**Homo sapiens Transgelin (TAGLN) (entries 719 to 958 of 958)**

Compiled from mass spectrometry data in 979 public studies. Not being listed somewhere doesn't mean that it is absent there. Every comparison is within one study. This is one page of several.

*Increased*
* human HCCLM3 hepatocellular carcinoma cells; TGFB1 (10 ng/mL, 48 h) vs untreated: quantified only in TGFB1 (n=3)
* human HCT116 colorectal cancer cells; BRG1 knockout after 8 months vs early time point: 1.7× (n=2)
* human HEK293 cells; ATP5F1B knockout vs wild type: quantified only in ATP5F1B KO (n=3)
* human HEK293 cells; SDHA knockout vs control: quantified only in SDHA KO (n=3)
* human HEK293 wild-type cells; hypoxia (1% O2, 1 week) vs normoxia (21% O2): 2.9× (n=3)
* human induced pluripotent stem cells undergoing hepatogenic differentiation; day 12 of hepatogenic differentiation vs day 0 undifferentiated: 2.2× (n=4)
* human HepG2 cells; JMJD5 knockout vs wild type: 2.1× (n=3)
* human HepG2 cells; JMJD5 (KDM8) knockout vs wild type: 1.6× (n=3)
* human HFFF-TERT fibroblasts, cell-surface glycoprotein enrichment; vaccinia virus infection (18 h) vs mock: 1.4× (n=2)
* human HT-1080 fibrosarcoma cells; elesclomol with CuCl2 vs vehicle (DMSO): 1.3× (n=3)
* human hTERT RPE-1 retinal pigment epithelial cells; ionizing radiation-induced senescence vs proliferating cells: 3.7× (n=4)
* induced hepatocytes differentiated from human iPSCs in culture vs human induced pluripotent stem cells; induced hepatocytes vs iPSCs, both control: 3.3× (n=5)
* human iPSC-derived NGN2-induced glial-free excitatory neurons (igNeurons) differentiated from iPSCs; 9 days of differentiation vs undifferentiated iPSCs: 1.9× (n=3)
* decellularized extracellular matrix deposited by iPSC-derived cardiac fibroblasts; pro-fibrotic conditions (no bFGF, higher seeding density) vs control (bFGF): 5.5× (n=3)
* human iPSC-derived cardiomyocytes; day 60 vs day 5 of maturation, wild type: 3.3× (n=3)
* human iPSC-derived cardiomyocytes; day 60 vs day 5 of maturation, cTnC D65A mutant: 19× (n=3)
* human iPSC-derived endothelial cells vs human induced pluripotent stem cells; iPSC-derived endothelial cells (day 21) vs undifferentiated iPSCs: 33× (n=3)
* human induced pluripotent stem cells differentiated into keratinocytes in culture; day 17 of differentiation vs day 0: 3× (n=5)
* human induced pluripotent stem cells differentiated into keratinocytes in culture; passage 0 vs day 17 of differentiation: 2.4× (n=5)
* human Ff-I01 iPSCs differentiated into hepatocyte-like cells in 2D culture; day 7 of differentiation vs day 0 iPSCs: 2.6× (n=3)
* human Ff-I01 iPSCs differentiated into hepatocyte-like cells in 2D culture; day 21 of differentiation vs day 0 iPSCs: 1.7× (n=3)
* human JMSU1 bladder cancer cells; erdafitinib-resistant vs parental: 2.2× (n=3)
* kidney organoids differentiated from human induced pluripotent stem cells; day 34 vs day 22 of differentiation: 5.7× (n=3)
* culture medium of human kidney PDGFRβ+ mesenchymal cells; TGF-β1 (72 h) vs untreated: 1.4× (n=3)
* culture medium of human kidney PDGFRβ+ mesenchymal cells; TGF-β1 (96 h) vs untreated: 1.6× (n=3)
* primary human kidney proximal tubular epithelial cells (hTECs) expanded in culture; TGF-β for 48 h (samples labelled tgfb_1ug) vs untreated: 1.4× (n=3)
* primary human kidney proximal tubular epithelial cells (hTECs) expanded in culture; TGF-β for 48 h (samples labelled tgfb_2ug) vs untreated: 1.4× (n=3)
* left ventricular myocardium of human hearts; HFrEF without right ventricular dysfunction vs non-failing donor hearts: 2.7× (n=10)
* formalin-fixed paraffin-embedded liver tissue from patients with hepatocellular carcinoma; lymphocyte-rich hepatocellular carcinoma vs adjacent normal tissue: 2× (n=13)
* RIPA-soluble protein fraction of human liver tissue; severe alcohol-related hepatitis vs healthy liver: 8.6× (n=11)
* RIPA-soluble protein fraction of human liver tissue; alcohol-related cirrhosis vs healthy liver: 9.5× (n=11)
* RIPA-insoluble protein fraction of human liver tissue; severe alcohol-related hepatitis vs healthy liver: 3.3× (n=11)
* human LM3 hepatocellular carcinoma cells; MALAT1 knockdown vs negative control: quantified only in MALAT1 knockdown (n=3)
* lung tissue biopsies from adult patients; idiopathic pulmonary fibrosis vs control: 1.8× (n=11)
* airway cells laser-microdissected from human lung tissue sections; fibrotic honeycomb airways vs non-fibrotic control airways: 2.1× (n=6)
* human LX-2 hepatic stellate cell line lysates; TGF-β1 vs untreated: 2.3× (n=6)
* human MCF10A cells; TGF-β1 (10 days) vs untreated: 9.6× (n=2)
* human MCF7 breast cancer cells; long-term estrogen-deprived (LTED) vs parental, both serum-starved and unstimulated: 14× (n=3)
* human MCF7 breast cancer cells; tamoxifen-resistant (TAMR) vs parental, both serum-starved and unstimulated: 12× (n=3)
* human MCF7 breast cancer cells; long-term estrogen-deprived (LTED) cells in their own estrogen-free medium vs parental cells in normal medium: 11× (n=3)
* human MCF7 breast cancer cells; tamoxifen-resistant (TAMR) cells with 4-hydroxytamoxifen vs parental cells in normal medium: 3.6× (n=3)
* human MCF7 breast cancer cells; long-term estrogen deprivation vs parental regular medium: 4.2× (n=3)
* WHO grade I meningioma tumour tissue from patients; formalin-fixed paraffin-embedded vs fresh frozen preservation: 1.9× (n=8)
* human MHH-ES-1 Ewing sarcoma cells with doxycycline-inducible EWSR1-FLI1 shRNA; doxycycline-induced EWSR1-FLI1 knockdown vs untreated: 1.5× (n=3)
* extracellular vesicles secreted by human MOLM-14 acute myeloid leukemia cells; 100 nM crenolanib vs DMSO control: 1.3× (n=3)
* extracellular vesicles secreted by human MOLM-14 acute myeloid leukemia cells; 10 nM crenolanib plus 50 nM HPI-1 vs DMSO control: 1.4× (n=3)
* human MRC-5 lung fibroblast cells; baicalein vs control, both stimulated with TGF-β1: 2.4× (n=3)
* chromatin-enriched fraction of human H9 naive pluripotent stem cells; DNMT3L knockout vs wild type: 2.7× (n=3)
* human NCI-H2030 lung cancer cells; CDS2 knockout vs control sgRNA: 1.8× (n=4)
* human high-grade serous ovarian cancer cells; BCL2 inhibitor (72 h) vs DMSO: 1.9× (n=3)
* human OVCAR3 ovarian cancer cells; wheldone (1 µM, 24 h) vs DMSO: 1.9× (n=3)
* human PANC-1 pancreatic cancer cells; RMC-7977 (168 h) vs DMSO: 2.4× (n=3)
* formalin-fixed paraffin-embedded pancreas tissue from people; pancreatoblastoma vs normal: 2.2× (n=9)
* formalin-fixed paraffin-embedded pancreas tissue from people; pancreatic ductal adenocarcinoma vs normal: 9.3× (n=9)
* human POE Ewing sarcoma cells with doxycycline-inducible EWSR1-FLI1 shRNA; doxycycline-induced EWSR1-FLI1 knockdown vs untreated: 1.8× (n=3)
* human PSN1 pancreatic cancer cells; JNJ-64619178 plus indisulam (96 h) vs DMSO: 1.9× (n=8)
* human ReNcell neural stem cells differentiated into neurons; day 3 vs day 0 of neuronal induction, 2D culture: 4.9× (n=2)
* human ReNcell neural stem cells differentiated into neurons; day 8 vs day 0 of neuronal induction, 2D culture: 4.7× (n=2)
* human ReNcell neural stem cells differentiated into neurons; day 18 vs day 0 of neuronal induction, 2D culture: 7.8× (n=2)
* human induced pluripotent stem cell-derived retinal pigment epithelium monolayers; 12 h after enzymatic dissociation vs undissociated monolayer: 1.5× (n=3)
* human induced pluripotent stem cell-derived retinal pigment epithelium monolayers; 48 h after enzymatic dissociation vs undissociated monolayer: 1.6× (n=3)
* right ventricular myocardium of human hearts; HFrEF with right ventricular dysfunction vs non-failing donor hearts: 2× (n=10)
* human RPE1 cells arrested in G1 with palbociclib; palbociclib 6 days vs 2 days: 2.1× (n=3)
* human RPE-1 cell lysates; ADAMTS9 knockout vs wild type: 1.4× (n=4)
* human SH-SY5Y neuroblastoma cells; heterozygous USP7 knockout vs wild type, undifferentiated: 3.9× (n=3)
* human SKOV3-IP1 ovarian cancer cells; 500 nM decitabine vs untreated: 2.4× (n=3)
* formalin-fixed paraffin-embedded soft tissue sarcoma tumours from patients; leiomyosarcoma vs undifferentiated pleomorphic sarcoma: 61× (n=10)
* syncytiotrophoblasts differentiated in culture from human trophoblast stem cells; BAP1 overexpression vs control, after syncytiotrophoblast differentiation: 3.3× (n=3)
* human TC-32 Ewing sarcoma cells with doxycycline-inducible EWSR1-FLI1 shRNA; doxycycline-induced EWSR1-FLI1 knockdown vs untreated: 4× (n=3)
* human U-2 OS osteosarcoma cells; 32 °C vs 37 °C in CPSF6 knockdown cells: 1.6× (n=4)
* urine of adult people; CKD stage 5 vs healthy controls: 10× (n=6)
* urine of adult people; CKD stage 5 vs CKD stage 1: 8.1× (n=9)
* human WI-38 fibroblasts made senescent by etoposide treatment; RAD23B siRNA vs non-targeting control siRNA, in etoposide-induced senescent cells: 1.9× (n=4)

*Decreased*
* human 22Rv1 prostate cancer cells vs human RWPE-1 benign prostate epithelial cells; 22Rv1 prostate cancer cells vs benign RWPE-1 cells, both in MEM: quantified only in RWPE-1 MEM (n=3)
* human A1847 ovarian cancer cells; dBET6-resistant vs parental: 7.4× (n=4)
* human A1847 ovarian cancer cells; thalidomide-degrader-resistant vs parental: 1.7× (n=4)
* human A549 lung carcinoma cells; PRDX6 knockdown vs control siRNA: 1.6× (n=3)
* adrenal gland tissue from children; adrenocortical tumour vs normal adrenal tissue: 5× (n=32)
* human ARPE-19 retinal pigment epithelial cells; Y-39983 ROCK inhibitor (1 µM, 48 h) vs vehicle control: 2.2× (n=3)
* primary human brain astrocytes cultured from healthy cortical tissue; SARS-CoV-2 infection vs mock: 2× (n=3)
* primary human brain astrocytes cultured from healthy cortical tissue; HIV-1 and SARS-CoV-2 co-infection vs mock: 2.3× (n=3)
* human bone marrow-derived mesenchymal stromal cells expanded in culture; adipogenic differentiation (14 days) vs undifferentiated: 1.9× (n=5)
* human C3A hepatocellular carcinoma cells; 3D culture vs 2D culture: 1.9× (n=3)
* human carotid artery tissue; complicated lesion vs atheromatous plaque: 3.5× (n=5)
* human carotid artery tissue; complicated lesion vs healthy artery: 8.6× (n=5)
* human cerebral organoids derived from stem cells; day 25 vs day 0 of differentiation: 2.4× (n=4)
* human cerebral organoids derived from stem cells; day 43 vs day 0 of differentiation: 4× (n=4)
* human cerebral organoids derived from stem cells; day 70 vs day 0 of differentiation: 3.6× (n=4)
* human cerebral organoids derived from stem cells; day 120 vs day 0 of differentiation: 4.2× (n=4)
* colon tissue from colorectal cancer patients; colorectal cancer tumor vs adjacent normal tissue: 2.3× (n=45)
* primary human coronary artery endothelial cells cultured for 7 days; 1% O2 vs 20% O2 for 7 days: 2.9× (n=5)
* cortical neurons differentiated from human induced pluripotent stem cells vs neural progenitor cells differentiated from human induced pluripotent stem cells; neurons vs neural progenitor cells: 7.9× (n=6)
* 10-week cortical organoids differentiated from human induced pluripotent stem cells vs human induced pluripotent stem cells (UCLiOO017-A-1 line); cortical organoids (IDMA medium) vs undifferentiated iPSCs: quantified only in iPSC (n=3)
* CT5-3hTERT cancer-associated fibroblast spheroids; everolimus vs DMSO: 2.9× (n=3)
* CT5-3hTERT cancer-associated fibroblast spheroids; omipalisib vs DMSO: 2.5× (n=3)
* normal human dermal fibroblasts cultured in vitro; conversion into adipocyte-like cells vs non-converted fibroblasts: 8.1× (n=6)
* human neural stem cells differentiated in culture for 14 days vs human neural stem cells in culture; 14 days of differentiation (PBS) vs undifferentiated: 8.2× (n=3)
* adipocytes differentiated in culture from stromal vascular fraction cells of human subcutaneous adipose tissue; rosiglitazone vs solvent control: 1.8× (n=7)
* embryoid bodies differentiated from human hi12 iPSCs; SBDS siRNA vs AllStars control siRNA: 1.3× (n=3)
* primary normal human epidermal keratinocytes (NHEK) expanded in culture; UVA irradiation (7 days) vs unirradiated: quantified only in control 7 d (n=3)
* human gingival fibroblasts cultured in vitro; HSV-1 infection 72 h vs 0 h: 1.7× (n=3)
* human H9 embryonic stem cells; UBE2K shRNA knockdown vs non-targeting shRNA: 2.8× (n=5)
* human HFF-1 foreskin fibroblasts; HCMV infection (48 h) vs mock, in wild-type cells: 1.8× (n=4)
* human HFF-1 foreskin fibroblasts; HCMV infection (72 h) vs mock, in wild-type cells: 3.4× (n=4)
* human HFF-1 foreskin fibroblasts; HCMV infection (48 h) vs mock, in ZAP knockout cells: 1.7× (n=4)
* human HFF-1 foreskin fibroblasts; HCMV infection (72 h) vs mock, in ZAP knockout cells: 2.9× (n=4)
* human HMC3 microglial cells; Torin2 (24 h) vs DMSO: 1.7× (n=3)
* human HT-1080 fibrosarcoma cells; RSL3 vs vehicle (DMSO): 1.5× (n=3)
* human Huh7 cells; 10 µM DUBTAC A1 (48 h) vs DMSO: 2.5× (n=3)
* human hiPSC-derived Ngn2-induced neurons vs human hiPSCs; Ngn2-induced neurons (18 days) vs hiPSCs: 14× (n=2)
* H9 human embryonic stem cells differentiating into induced neurons by NGN2 induction; day 1 vs day 0 of neuronal differentiation: 2.2× (n=2)
* H9 human embryonic stem cells differentiating into induced neurons by NGN2 induction; day 2 vs day 0 of neuronal differentiation: 4.9× (n=2)
* H9 human embryonic stem cells differentiating into induced neurons by NGN2 induction; day 4 vs day 0 of neuronal differentiation: 7.9× (n=2)
* H9 human embryonic stem cells differentiating into induced neurons by NGN2 induction; day 6 vs day 0 of neuronal differentiation: 7.7× (n=2); this study has 3 more such comparisons
* human iPSC-derived cells carrying doxycycline-inducible NGN2, cultured feeder-free; day 7 of neuronal induction vs undifferentiated iPSCs: 24× (n=3)
* human iPSC-derived cells carrying doxycycline-inducible NGN2, cultured feeder-free; day 14 of neuronal induction vs undifferentiated iPSCs: 22× (n=3)
* human induced pluripotent stem cells 201B7 vs human dermal fibroblasts HDF1388 in culture; iPSC 201B7 vs parental dermal fibroblasts: 4.5× (n=3)
* infrarenal abdominal aorta tissue from human adults; aneurysm tissue without thrombus vs control aorta: 8.2× (n=5)
* human KOLF2.1J iPSCs differentiated into neurons in culture; day 3 of neuronal differentiation vs undifferentiated iPSCs: 2.9× (n=5)
* human KOLF2.1J iPSCs differentiated into neurons in culture; day 14 of neuronal differentiation vs undifferentiated iPSCs: 13× (n=5)
* human KOLF2.1J iPSCs differentiated into neurons in culture; day 21 of neuronal differentiation vs undifferentiated iPSCs: 4.2× (n=5)
* human KOLF2.1J iPSCs differentiated into neurons in culture; day 28 of neuronal differentiation vs undifferentiated iPSCs: 5.9× (n=5)
* human NGN3-inducible iPSC-derived neurons (NGN3m line) differentiated in culture; day 3 vs day 0 of doxycycline-induced NGN3 differentiation: 7.1× (n=3)
* human NGN3-inducible iPSC-derived neurons (NGN3m line) differentiated in culture; day 5 vs day 0 of doxycycline-induced NGN3 differentiation: 21× (n=3)
* human NGN3-inducible iPSC-derived neurons (NGN3m line) differentiated in culture; day 5 vs day 3 of doxycycline-induced NGN3 differentiation: 3× (n=3)
* human Ff-I01 iPSCs differentiated into hepatocyte-like cells in 2D culture; day 11 of differentiation vs day 0 iPSCs: 1.8× (n=3)
* immortalized human KM155C25 skeletal muscle satellite cells; differentiation day 1 (24 h) vs proliferating myoblasts (day -1): 1.8× (n=3)
* immortalized human KM155C25 skeletal muscle satellite cells; differentiation day 2 (48 h) vs proliferating myoblasts (day -1): 2.1× (n=3)
* immortalized human KM155C25 skeletal muscle satellite cells; differentiation day 3 (72 h) vs proliferating myoblasts (day -1): 2× (n=3)
* immortalized human KM155C25 skeletal muscle satellite cells; differentiation day 4 (96 h) vs proliferating myoblasts (day -1): 1.4× (n=3)
* fresh-frozen tumour tissue from patients with liver or bile duct cancers; hepatocellular carcinoma vs intrahepatic cholangiocarcinoma on normal liver: 5.2× (n=6)
* human LNCaP prostate cancer cells vs human RWPE-1 benign prostate epithelial cells; LNCaP prostate cancer cells vs benign RWPE-1 cells, both in MEM: quantified only in RWPE-1 MEM (n=3)
* human MDA-MB-231 breast cancer cells vs human MCF-10A breast epithelial cells; MDA-MB-231 triple-negative breast cancer cells vs non-tumorigenic MCF-10A cells: 9.8× (n=9)
* human MDA-MB-231 breast cancer cells; WEHI-092 (10 µM, 24 h) vs DMSO: 1.9× (n=5)
* human MDA-MB-231 breast cancer cells; WEHI-092 (10 µM, 24 h) vs DMSO: 1.7× (n=4)
* human MDA-MB-231 breast cancer cells; WEHI-092 (24 h) vs DMSO: 1.9× (n=5)
* human MDA-MB-231 triple-negative breast cancer cells; radioresistant vs parental (radiosensitive): 27× (n=3)
* human MEL202 R625G-DEG (SF3B1 revertant, degron knock-in) uveal melanoma cells; talazoparib (50 nM, 48 h) vs DMSO: 1.7× (n=2)
* human MO3.13 oligodendroglial cell line; PMA vs untreated: 2.3× (n=3)
* human iPSC-derived patterned motor neurons; differentiation time point 10 vs time point 1: 5× (n=2)
* immortalized human skeletal muscle cells (7304.1 line) in differentiation medium vs immortalized human skeletal muscle cells (7304.1 line) in proliferation medium; differentiation medium vs proliferation medium: 1.6× (n=3)
* human NCI-H1944 lung adenocarcinoma cells; IFN-γ (48 h) vs no IFN-γ, both with PTP4A1 siRNA: 1.5× (n=3)
* 3D neural stem cell spheroids derived from human SBAD2 iPSCs by neural induction vs human SBAD2 induced pluripotent stem cells; day 21 neural stem cells vs day 0 iPSCs: quantified only in hiPSC D0 (n=5)
* human pancreatic ductal adenocarcinoma cells; JWJ-01-306 (5 days) vs DMSO: 1.7× (n=3)
* human pancreatic ductal adenocarcinoma cells; sotorasib plus JWJ-01-306 vs sotorasib alone (5 days): 1.6× (n=3)
* pancreatic cells differentiated in vitro from human embryonic stem cell line HUES8; day 59 duct-like organoids vs day 13 pancreatic progenitors: 4.4× (n=3)
* bioprinted 3D vascularized placenta barrier tissue models made from primary human trophoblasts and stroma cells; late-stage vs early-stage model: 3.5× (n=3)
* human RD-ES Ewing sarcoma cells with doxycycline-inducible EWSR1-FLI1 shRNA; doxycycline-induced EWSR1-FLI1 knockdown vs untreated: 6.3× (n=3)
* human ReNcell neural stem cells differentiated into neurons; day 18 vs day 0 of neuronal induction, 3D culture: 1.8× (n=2)
* human RPE1 cells arrested in G1 with palbociclib; palbociclib alone (enlarged) vs palbociclib plus Torin1 for 6 days: 1.4× (n=3)
* human RPE1 cells arrested in G1 with palbociclib; enlarged cells vs contact-inhibited cells, both in palbociclib for 6 days: 1.8× (n=3)
* human RWPE-1 benign prostate epithelial cells; KSFM vs MEM culture medium in RWPE-1 cells: 2.2× (n=3)
* human SH-SY5Y neuroblastoma cells; differentiated vs undifferentiated, wild type: quantified only in Undiff WT (n=3)
* human SH-SY5Y neuroblastoma cells; FT671 vs DMSO, undifferentiated: 1.8× (n=3)
* human SH-SY5Y neuroblastoma cells; retinoic acid in 10% FBS for 6 days vs undifferentiated: 9.6× (n=3)
* human SH-SY5Y neuroblastoma cells; retinoic acid then retinoic acid plus TPA in 10% FBS for 6 days vs undifferentiated: 21× (n=3)
* human SH-SY5Y neuroblastoma cells; retinoic acid in 3% FBS for 6 days vs undifferentiated: 12× (n=3)
* human SH-SY5Y neuroblastoma cells; retinoic acid then retinoic acid plus TPA in 3% FBS for 6 days vs undifferentiated: 13× (n=3)
* human SH-SY5Y neuroblastoma cells; differentiation for 10 days vs undifferentiated, wild type: 1.5× (n=3)
* full-thickness skin biopsies from leg wounds of healthy older adults; 2 days after wounding vs 1 day after wounding: 1.9× (n=14)
* full-thickness skin biopsies from leg wounds of healthy older adults; 7 days after wounding vs 1 day after wounding: 2.1× (n=14)
* human SK-N-BE2 neuroblastoma cells expressing Cas9; MPP8 knockout vs non-targeting control: 2.2× (n=3)
* human T-5H-FC#1 myxoid liposarcoma model cells transduced with lentiviral shRNA, grown as adherent monolayer cultures; GPX1 shRNA knockdown vs non-targeting control shRNA: 2.3× (n=3)
* intact dorsal forebrain-enriched telencephalic organoids grown from human H9 embryonic stem cells; day 60 vs day 40: 1.7× (n=3)
* human naive pluripotent stem cells differentiated in 2D culture toward trophectoderm; 2% DMSO vs N2B27 medium without DMSO: 1.7×
* trophoblast organoids derived from human trophoblast stem cells; BAP1 overexpression vs control: 1.7× (n=3)
* tumour interstitial fluid from human skin tumour biopsies; squamous cell carcinoma vs basal cell carcinoma: 3.1× (n=7)
* human UM-Chor1 chordoma cells expressing Cas9; TBXT-inhibiting DARPin D4 vs control DARPin E3_5, both with non-targeting sgRNA: 6.2× (n=3)
* human UM-Chor1 chordoma cells expressing Cas9; TBXT-inhibiting DARPin D4 vs control DARPin E3_5, both with IGFBP3 knockout: 6.2× (n=3)
* tissue-engineered human veins; reconditioning with whole blood vs decellularized: 1.5× (n=15)
* secreted proteins in culture medium of human WI-26 fibroblasts; GRASP55 knockout vs wild type: 2× (n=4)
* human WPMY-1 prostate stromal cells; miR-141 overexpression vs scrambled control: 2.5× (n=3)

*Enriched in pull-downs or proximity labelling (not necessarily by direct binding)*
* neutravidin pull-downs of biotinylated proteins from human adipocytes differentiated in culture from adipose-derived progenitor cells; PLIN1-APEX2 labeling vs negative control without H2O2, both with forskolin: quantified only in PLIN1 Fsk (n=3)
* lncRNA RAP-MS pull-downs from human foreskin fibroblasts lytically infected with HCMV Toledo; RNA1.2 sense probe vs antisense probe: quantified only in RNA1.2 sense (n=2)
* streptavidin pull-downs of APEX-biotinylated proteins from tetracycline-induced human U2OS cells under sodium arsenate stress; G3BP1-APEX vs NES-APEX pull-down, both with QUMA-1 and arsenate stress: 2.4× (n=4)

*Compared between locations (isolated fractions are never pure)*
* Homo sapiens; embryonal carcinoma cells vs foreskin fibroblasts: 3.7× lower (n=3)
* Homo sapiens A549 cells; late vs early endosomes, infected without amphotericin B: 1.5× higher (n=3)
* Homo sapiens; primary adipocytes vs stromal vascular fraction: 2.5× lower (n=7)
* guanidine-HCl extracts of thoracic aortic aneurysm tissue from patients; anion exchange late peak vs protein extract: 11× lower (n=3)
* guanidine-HCl extracts of thoracic aortic aneurysm tissue from patients; anion exchange early peak vs protein extract: 7.7× lower (n=3)
* guanidine-HCl extracts of thoracic aortic aneurysm tissue from patients; heparin cation exchange peak vs protein extract: 19× lower (n=4)
* Homo sapiens; blood outgrowth endothelial cells vs umbilical vein endothelial cells, both untreated: 7.3× higher (n=3)
* extracellular vesicles isolated by density gradient from postmortem brain tissue of individuals with Alzheimer's disease; density fraction 4 (endo-lysosomal-enriched EVs) vs fraction 1 (plasma membrane-enriched EVs): 1.8× lower (n=8)
* extracellular vesicles isolated by density gradient from postmortem brain tissue of individuals with Alzheimer's disease; density fraction 7 (mitochondria-enriched EVs) vs fraction 4 (endo-lysosomal-enriched EVs): 1.7× lower (n=8)
* Homo sapiens culture medium; CAF secretome vs colorectal cancer cell secretome: 6.3× higher (n=9)
* Homo sapiens; cancer-associated fibroblasts vs cancer cell lines: 78× higher (n=3)
* Homo sapiens cardiac progenitor cells extracellular vesicles; P1 subpopulation vs unfractionated bulk sEVs: 2.1× higher (n=4)
* small extracellular vesicles from human cardiac progenitor cell cultures, SEC-separated; P1 vs P2 subpopulation: 2.9× higher (n=4)
* Homo sapiens CD4+ T cells; nucleus vs cytosol, resting cells: 1.9× higher (n=3)
* Homo sapiens; artery vs adjacent parenchyma, non-demented control: quantified only in Control artery (n=4)
* cortical brain tissue of healthy adult humans; isolated cerebral vessels vs bulk cortical tissue: 2.5× higher (n=4)
* Homo sapiens; cultured fibroblasts vs cultured keratinocytes: 10× higher (n=5)
* Homo sapiens; embryonic stem cells vs foreskin fibroblasts: 2.8× lower (n=3)
* Homo sapiens; fibroblasts vs embryonic stem cells: 2.1× lower (n=3)
* Homo sapiens; fibroblastic focus vs adjacent alveoli: 5.1× higher (n=6)
* laser-capture microdissected formalin-fixed lung tissue from humans; fibroblastic foci vs IPF alveoli: 15× higher (n=12)
* Homo sapiens; fibroblasts vs iPSCs: 2.8× higher (n=3)
* Homo sapiens; foreskin fibroblasts vs H9 embryonic stem cells: 2.3× higher (n=3)
* Homo sapiens; foreskin fibroblasts vs HS980 embryonic stem cells: 1.9× higher (n=3)
* Homo sapiens foreskin fibroblasts; nuclear vs cytoplasmic fraction, mock-infected: 15× lower (n=3)
* Homo sapiens; tumor cell regions vs cancer-associated fibroblast regions: 81× lower (n=3)
* FFPE IDH-wild-type glioblastoma tissue sections; red HAVOC partition vs bulk section: 2.3× lower (n=3)
* Homo sapiens; hepatic stellate cells vs hepatocytes: quantified only in Stellate cells (n=3)
* Homo sapiens; HepG2 cells vs PH5CH hepatocytes: 2.6× higher (n=3)
* Homo sapiens; HT-29 cells vs iPSCs: 8.3× lower (n=3)
* Homo sapiens; hiPS cells vs HEK293 cells, both carrying inducible KRAB-dCas9: 290× higher (n=3)
* Homo sapiens; KURAMOCHI vs OVSAHO cells: 15× higher (n=6)
* Homo sapiens; KURAMOCHI vs NIHOVCAR3 cells: 510× higher (n=6)
* Homo sapiens; KURAMOCHI vs CAOV3 cells: 38× higher (n=6)
* human heart tissue biopsies from patients undergoing mitral valve surgery; left atrium vs left ventricle: 3.8× higher (n=3)
* laser-microdissected formalin-fixed paraffin-embedded lung sections from people with idiopathic pulmonary fibrosis; blood vessels vs alveoli: 29× higher (n=3)
* human neural stem cells; nucleus vs whole cell input: 2.7× lower (n=4)
* human neural stem cells; nucleus vs cytosol: 2.9× lower (n=4)
* Homo sapiens; ductal organoids vs exocrine tissue: quantified only in Exocrine tissue (n=2)
* Homo sapiens; stroma vs tumor epithelium: 9.2× higher (n=15)
* Homo sapiens; RKO cells vs iPSCs: 3.2× lower (n=3)
* Homo sapiens; skull vs pelvis: 2.9× higher (n=15)
* Homo sapiens; skull vs vertebra: 1.6× higher (n=15)
* Homo sapiens; tumor cell compartment vs stroma compartment, primary tumor: 29× lower (n=12)
* Homo sapiens; fibroblast-like synoviocytes vs mesenchymal stromal cells: 4.6× lower (n=5)
* Homo sapiens trophectoderm stem cells; extruded nanovesicles vs whole cell lysate: 75× lower (n=5)
* Homo sapiens trophectoderm stem cells; extracellular vesicles vs whole cell lysate: 1.9× lower (n=6)

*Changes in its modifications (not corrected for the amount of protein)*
* K21 ubiquitylation (GlyGly on lysine) (Q01995): left atrial appendage tissue of patients undergoing cardiac valve surgery; atrial fibrillation vs sinus rhythm: 1.6× lower (n=3)
* S11 phosphorylation (Q01995): human cardiac myocytes (HCM) in culture; 10% serum (10 min) vs untreated: 3× lower (n=4)
* S16 phosphorylation (Q01995): human retinal pigment epithelial cells; USP7 inhibitor (2 h) vs untreated: 1.5× higher (n=3)
* S16 phosphorylation (Q01995): human retinal pigment epithelial cells; USP7 inhibitor (4 h) vs untreated: 2.4× higher (n=2)
* S16 phosphorylation (Q01995): human retinal pigment epithelial cells; okadaic acid vs untreated: 5.2× higher (n=3)
* S166 phosphorylation (Q01995): human retinal pigment epithelial cells; USP7 inhibitor (4 h) vs untreated: 1.6× higher (n=2)
* S166 phosphorylation (Q01995): human retinal pigment epithelial cells; okadaic acid vs untreated: 5.2× higher (n=3)
* S166 phosphorylation (Q01995): human RPE1 epithelial cells; DYRK1B-SFB overexpression (doxycycline, 36 h) vs DYRK1B control line: 4.9× higher (n=2)
* S166 phosphorylation (Q01995): differentiated human SGBS adipocytes at day 12; 2 µM rosiglitazone vs solvent control: 2.2× lower (n=4)
* S166 phosphorylation (Q01995): differentiated human SGBS adipocytes at day 12 vs human SGBS preadipocytes; differentiated adipocytes (solvent) vs preadipocytes: 1.7× lower (n=4)
* S181 phosphorylation (Q01995): human OVCAR5 ovarian cancer cells; cisplatin for 24 h vs untreated, V5 control cells: quantified only in V5 untreated (n=4)
* S181 phosphorylation (Q01995): human retinal pigment epithelial cells; USP7 inhibitor (4 h) vs untreated: 1.7× higher (n=2)
* S181 phosphorylation (Q01995): human retinal pigment epithelial cells; okadaic acid vs untreated: 2.2× higher (n=3)
* S186 phosphorylation (Q01995): human retinal pigment epithelial cells; okadaic acid vs untreated: 1.5× higher (n=3)
* S186 phosphorylation (Q01995): human RPE-1 retinal pigment epithelial cells; kinase-dead DYRK1A(K188R)-SFB vs wild-type DYRK1A-SFB overexpression: 1.8× higher (n=4)
* S186 phosphorylation (Q01995): differentiated human SGBS adipocytes at day 12; 2 µM rosiglitazone vs solvent control: 1.7× lower (n=4)
* T191 phosphorylation (Q01995): human retinal pigment epithelial cells; okadaic acid vs untreated: 2.8× higher (n=3)
* Y193 phosphorylation (Q01995): human cardiac myocytes (HCM) in culture; 10% serum (10 min) vs untreated: 1.6× higher (n=4)